**Soluble inorganic pyrophosphatase 1, chloroplastic (ppa1), Chlamydomonas reinhardtii**

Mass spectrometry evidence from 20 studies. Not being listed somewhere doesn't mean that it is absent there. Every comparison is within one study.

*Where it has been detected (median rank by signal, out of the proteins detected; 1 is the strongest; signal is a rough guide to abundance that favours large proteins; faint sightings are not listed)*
cultured cells [no. 230 of 2600 (18 studies, middle half 170 to 310)]

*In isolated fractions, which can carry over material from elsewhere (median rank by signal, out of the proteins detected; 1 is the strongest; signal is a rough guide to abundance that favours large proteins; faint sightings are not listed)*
cultured cells, thylakoids [no. 620 of 2200 (1 study)]

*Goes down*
cultures of Chlamydomonas reinhardtii low-starch strain CC-4325 sta1-1 grown in TAP medium; 0.2 M NaCl for 18 h vs time-matched control without added NaCl: 1.3-fold (n=2)

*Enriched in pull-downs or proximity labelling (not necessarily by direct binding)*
anti-HA pull-downs from Chlamydomonas reinhardtii cells; HA-tagged uL5 pull-down (chloramphenicol) vs untagged control pull-down: quantified only in uL5 chloramphenicol (n=3)
anti-HA pull-downs from Chlamydomonas reinhardtii cells; HA-tagged uS3 pull-down (chloramphenicol) vs wild-type untagged control pull-down: quantified only in uS3 chloramphenicol (n=3)